amn (AMP nucleosidase), Yersinia pestis

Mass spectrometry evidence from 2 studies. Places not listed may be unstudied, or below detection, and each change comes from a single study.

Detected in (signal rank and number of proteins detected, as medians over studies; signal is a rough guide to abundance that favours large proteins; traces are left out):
• cultured cells  no. 590 of 1600 (1 study)

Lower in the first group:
• hdfR deletion vs wild type, grown at 21 °C [Yersinia pestis KIM10+ grown in LB broth at 21 °C to mid-exponential phase]: 1.5x (n=5)
• hdfR deletion vs wild type, grown at 37 °C [Yersinia pestis KIM10+ grown in LB broth at 37 °C to mid-exponential phase]: 1.6x (n=5)